## VIT_00s0264g00030, Aconitate hydratase in Vitis vinifera

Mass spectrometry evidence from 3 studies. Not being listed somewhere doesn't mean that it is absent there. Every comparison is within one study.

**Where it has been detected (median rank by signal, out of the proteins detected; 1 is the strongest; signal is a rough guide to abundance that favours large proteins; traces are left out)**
berry mesocarp | rank 210 of 1400 (1 study)
berry skin (Vitis vinifera with Vitis berlandieri with Vitis riparia) | rank 310 of 1000 (1 study)
young leaf (Vitis vinifera with Grapevine red blotch virus) | rank 550 of 2400 (1 study)
berry skin | rank 410 of 1000 (1 study)
young leaf | rank 640 of 2400 (1 study)
berry skin (Vitis vinifera with Vitis labrusca) | rank 480 of 820 (1 study)
leaf petiole (Vitis vinifera with Grapevine red blotch virus) | rank 1100 of 4000 (1 study)
leaf (Vitis vinifera with Grapevine red blotch virus) | rank 1100 of 3000 (1 study)
leaf | rank 1100 of 2900 (1 study)
leaf petiole | rank 2100 of 3900 (1 study)

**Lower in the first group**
berry mesocarp of Niagara Rosada grapevine; post-veraison vs pre-veraison: 3x (n=3)
berry mesocarp of Niagara Rosada grapevine; post-veraison vs veraison: 2x (n=3)